## Utrn Utrophin, Rattus norvegicus

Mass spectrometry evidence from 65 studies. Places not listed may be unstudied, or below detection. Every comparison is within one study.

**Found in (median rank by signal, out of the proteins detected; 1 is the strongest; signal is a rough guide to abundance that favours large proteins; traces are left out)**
• neurointermediate lobe of pituitary — no. 170 of 7400 (2 studies, 120 to 210)
• trigeminal ganglion — no. 490 of 4800 (1 study)
• primitive heart tube — no. 630 of 7100 (1 study)
• left atrium — no. 680 of 5600 (1 study)
• right atrium — no. 720 of 5700 (1 study)
• lung — no. 920 of 7600 (2 studies, 830 to 1000)
• left ventricle — no. 780 of 5400 (1 study)
• heart left ventricle — no. 630 of 3300 (4 studies, 490 to 760)
• right ventricle — no. 820 of 5300 (1 study)
• atrial cardiomyocytes — no. 750 of 4400 (1 study)
• heart primordium — no. 1000 of 7200 (1 study)
• heart — no. 840 of 4500 (6 studies, 320 to 2400)
• Sertoli cells — no. 850 of 4400 (1 study)
• cardiomyocyte-neuron co-culture — no. 640 of 2500 (1 study)
• lateral septum — no. 820 of 3800 (1 study)
• cardiac fibroblasts — no. 780 of 2800 (1 study)
• submandibular gland — no. 1000 of 4700 (1 study)
• spinal cord — no. 1200 of 6200 (3 studies, 390 to 1700)
• cochlea — no. 670 of 2000 (1 study)
• cardiomyocytes — no. 1100 of 4000 (3 studies, 270 to 1600)
• astrocytes — no. 1000 of 3700 (1 study)
• bone marrow mesenchymal stromal cells — no. 1600 of 7300 (1 study)
• blood — no. 710 of 1400 (1 study)
• hippocampus — no. 1700 of 6800 (4 studies, 520 to 3800)
• glomerulus — no. 1600 of 6200 (1 study)
• kidney — no. 1800 of 7300 (3 studies, 1600 to 2300)
• R28 cells — no. 1500 of 4200 (1 study)
• brain — no. 1700 of 5200 (2 studies, 730 to 2800)
• frontal cortex — no. 2000 of 5800 (2 studies, 1700 to 2200)
• INS-1 cells — no. 1900 of 5000 (1 study)
• INS-1E cells — no. 2700 of 10000 (1 study)
• ovary — no. 1500 of 2400 (1 study)
• INS-1 832/13 cells — no. 1800 of 3200 (1 study)
• PC12 cells — no. 2000 of 3900 (1 study)
• prostate — no. 2100 of 3900 (1 study)
• kidney tubules — no. 2600 of 5900 (1 study)
• skeletal muscle — no. 2100 of 3400 (1 study)
• cerebellar white matter — no. 2500 of 4900 (1 study)
• RCS cells — no. 2100 of 3400 (1 study)
• liver — no. 2200 of 3600 (8 studies, middle half 1700 to 2500)
• testis — no. 2800 of 5600 (1 study)
• spermatocytes — no. 2500 of 4300 (1 study)
• thymus — no. 2400 of 3800 (1 study)
• cultured neuronal cells — no. 3100 of 6300 (1 study)
• NR8383 cells — no. 3200 of 6000 (1 study)
• spermatids — no. 2700 of 4200 (1 study)
• cerebellum molecular layer — no. 3000 of 5100 (1 study)
• medial prefrontal cortex — no. 2900 of 4500 (1 study)

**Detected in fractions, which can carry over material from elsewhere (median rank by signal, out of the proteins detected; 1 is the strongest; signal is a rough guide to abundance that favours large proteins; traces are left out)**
• L6 myoblasts, membranes — no. 60 of 6200 (1 study)
• right ventricle, mitochondria — no. 630 of 2500 (1 study)
• INS-1E cells, nucleus — no. 1300 of 9300 (1 study)
• INS-1E cells, membranes — no. 2200 of 9300 (1 study)

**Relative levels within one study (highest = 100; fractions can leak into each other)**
• lung 100, kidney 40, skeletal muscle 23, testis 19
• fractions of INS-1E cells: nucleus 100, membranes 34, whole 27, cytoplasm 16

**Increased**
• angiotumoroids of primary rat breast tumor cells co-cultured with adipose-derived microvascular fragments in low-attachment culture vs spheroids of primary rat breast tumor cells grown in low-attachment culture; angiotumoroid (tumor cells plus microvascular fragments) vs tumor cell spheroid: 1.6× (n=4)
• membrane-enriched fraction of rat L6 myoblast cell line differentiated into myotubes; 3 days of differentiation vs undifferentiated myoblasts: 1.4× (n=3)

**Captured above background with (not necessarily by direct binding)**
• anti-AKAP2 immunoprecipitations from primary rat cardiac fibroblasts; AKAP2 immunoprecipitation vs control IgG: quantified only in AKAP2 IP (n=3)

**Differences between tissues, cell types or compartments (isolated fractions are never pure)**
• Rattus norvegicus; cardiac fibroblasts vs cardiomyocytes: 1.5× higher (n=3)
• femoral bone tissue of rats; defect callus with scaffold vs contralateral bone, diabetic rats, 21 days: 1.4× lower (n=4)
• Rattus norvegicus INS-1E cells; cytoplasm vs total lysate: 2.2× lower (n=3)
• Rattus norvegicus INS-1E cells; nucleus vs total lysate: 3.5× higher (n=3)
• Rattus norvegicus; tubules vs glomeruli, after ex vivo perifusion: 2.5× lower (n=3)
• Rattus norvegicus; lung vs kidney: 2.3× higher (n=4)
• Rattus norvegicus; leg muscle vs kidney: 1.5× lower (n=4)
• Rattus norvegicus; testis vs kidney: 2× lower (n=4)

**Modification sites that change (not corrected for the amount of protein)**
• S2285 phosphorylation (G3V7L1): differentiated rat L6 myotubes; DNP vs untreated: 2.4× higher (n=4)